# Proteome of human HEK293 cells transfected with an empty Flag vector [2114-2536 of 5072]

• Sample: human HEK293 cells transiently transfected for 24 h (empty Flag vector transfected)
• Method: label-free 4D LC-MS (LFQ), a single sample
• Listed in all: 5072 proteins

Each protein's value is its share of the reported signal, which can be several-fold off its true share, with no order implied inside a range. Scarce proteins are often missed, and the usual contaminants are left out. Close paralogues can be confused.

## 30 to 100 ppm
• AAAS
• AAR2
• AATF
• ACACA
• ACADM
• ACADVL
• ACBD6
• ACO1
• ACTR10
• ADD3
• ADNP
• AHCTF1
• AKAP8L
• AKT1
• ALCAM
• ALG6
• ANKS1A
• ANXA4
• AP1G1
• AP2M1
• ARF6
• ARFIP2
• ARID2
• ARIH1
• ARL2
• ARMCX3
• AS3MT
• ATP6AP1
• ATP6V1D
• ATP6V1F
• BABAM1
• BAZ1B
• BOLA3
• BRK1
• BUD31
• C8orf33
• C9orf78
• CAB39
• CASP7
• CAV1
• CBL
• CCDC6
• CD320
• CDC27
• CDH2
• CDIPT
• CDK9
• CEP55
• CETN2
• CGGBP1
• CHAF1A
• CHAMP1
• CHID1
• CHMP1A
• CHMP2A
• CHMP3
• CHMP6
• CHP1
• CHRAC1
• CLASP1
• CMAS
• CNOT1
• COASY
• COG5
• COIL
• COLGALT1
• COPS7A
• COPS7B
• CPPED1
• CPSF3
• CPSF4
• CPT1A
• CSNK1E
• CSTF1
• CTNNBL1
• CUL3
• CUL4A
• CWF19L1
• CYFIP2
• DAG1
• DCTN3
• DDA1
• DDI2
• DDX20
• DDX50
• DDX56
• DHRS7B
• DHX30
• DHX36
• DNPEP
• DOHH
• DPM1
• DPM3
• DRG2
• DSC2
• DYNLT3
• EDC3
• EDRF1
• EHBP1
• EIF2B4
• EIF4G3
• ELP3
• EMC1
• EMC2
• EMC3
• EMC7
• EMC8
• ENDOD1
• ENY2
• EPB41
• EPN1
• EPS15
• ERI3
• ERLEC1
• ERMP1
• ESYT2
• EXOC7
• EXOSC10
• FADS1
• FAF1
• FAH
• FBXO22
• FDXR
• FHL2
• FIP1L1
• FIS1
• FLOT2
• FLYWCH2
• FRG1
• GADD45GIP1
• GALM
• GATAD2B
• GBA1
• GCLC
• GGH
• GIGYF2
• GINS3
• GINS4
• GLA
• GLDC
• GLRX
• GLUL
• GNA11
• GNL1
• GOLGB1
• GOLPH3
• GRIPAP1
• GSK3A
• GSK3B
• GSTM3
• GTF2B
• GTF2F2
• GTF3C2
• GTF3C5
• HAUS6
• HEXA
• HGS
• HIBCH
• HIP1
• HP1BP3
• HSPA14
• IKBIP
• ILKAP
• ITM2B
• IVD
• JMJD6
• KAT7
• KGD4
• KIF22
• KIF4A
• KLC3
• KRI1
• KRR1
• L1RE1
• LAMTOR2
• LANCL1
• LARP4
• LGALS3
• LIG1
• LIMD2
• LSM14A
• LSM14B
• LYPLA2
• MAK16
• MAP3K7
• MAVS
• MAZ
• MED23
• MICU2
• MMGT1
• MMS19
• MMUT
• MPG
• MPHOSPH10
• MPST
• MRPL21
• MRPL22
• MRPL23
• MRPL28
• MRPL39
• MRPL46
• MRPL50
• MRPL51
• MRPS11
• MRPS12
• MRPS18A
• MRPS18B
• MRPS2
• MRPS26
• MRPS30
• MRPS34
• MSI1
• MTCH1
• MTHFD1L
• MTHFS
• MTX1
• MYEF2
• NCAPG2
• NCOA5
• NDFIP1
• NDUFA10
• NDUFA3
• NDUFA9
• NDUFAF4
• NDUFB5
• NDUFB7
• NDUFB8
• NDUFS4
• NDUFS6
• NENF
• NFXL1
• NGDN
• NHERF1
• NME4
• NOC4L
• NOL11
• NOL9
• NOP14
• NSA2
• NT5DC1
• NUDT1
• NUDT15
• NUDT19
• NUP188
• NUP35
• NXN
• OCLN
• OGDH
• OGT
• ORMDL2
• OSBPL11
• OSBPL9
• OTUD6B
• PAK1
• PAK1IP1
• PALS2
• PAPSS1
• PAWR
• PAXX
• PCYT2
• PDHX
• PEF1
• PEX19
• PHIP
• PI4KB
• PIGS
• PIH1D1
• PITHD1
• PKN1
• PKP3
• PLD3
• PLOD3
• PM20D2
• POLD1
• POLD3
• POLDIP2
• POLR2D
• POLR2I
• POP1
• POR
• PPAN
• PPID
• PPM1E
• PPP1R10
• PPP1R12A
• PPP4R3A
• PRCP
• PREB
• PREP
• PREPL
• PRKAA1
• PRKCI
• PROCR
• PRPF38B
• PRRC2A
• PTCD3
• PTDSS1
• PTP4A1
• PUM1
• PURA
• PUS1
• PYCR1
• PYCR3
• QRICH1
• RAB3GAP1
• RAB4A
• RAB5A
• RAB5B
• RALB
• RAP2B
• RBM28
• RCL1
• RDH10
• REXO2
• REXO4
• RFC4
• RINT1
• RMDN1
• RMDN3
• RNASEH2B
• RNF20
• ROCK2
• RPF2
• RPL26L1
• RPP30
• RRP7A
• RRP8
• RSF1
• RTCA
• RTF2
• SAAL1
• SAP18
• SART3
• SCYL1
• SEC16A
• SEC62
• SELENOH
• SEPHS1
• SERINC1
• SH3GLB1
• SLC31A1
• SLFN11
• SMAP1
• SMARCA4
• SMARCC1
• SMARCE1
• SMCHD1
• SMYD3
• SNAP23
• SNAPIN
• SNX1
• SNX27
• SNX30
• SON
• SP1
• SPIN1
• SPPL2A
• SREK1
• SRPRA
• SSU72
• STAG1
• STIM1
• STK4
• STRN
• STX5
• STXBP1
• TAF10
• TBCD
• TFCP2
• THOC6
• TIA1
• TIMM10
• TIMM8B
• TMCO1
• TMEM106B
• TMEM30A
• TNKS1BP1
• TOP2B
• TOR1AIP2
• TP53RK
• TPRKB
• TRIM32
• TRIR
• TRMT1L
• TSG101
• TSR3
• TSSC4
• TTC27
• TUBB4A
• TUBGCP2
• TUBGCP3
• TXNDC9
• UAP1L1
• UBAC2
• UBE2G1
• UBE2G2
• UBE2O
• UBFD1
• UBL4A
• UBLCP1
• UBR4
• UBXN7
• UNC119B
• URB1
• USP10
• USP11
• UTP4
• UTRN
• VPS28
• VPS45
• WASF2
• WASHC2A
• WDR33
• WDR4
• WDR70
• WDR75
• WIPI2
• XPNPEP1
• ZC3H18
• ZCCHC8
• ZNF384
• ZNF438
• ZNHIT2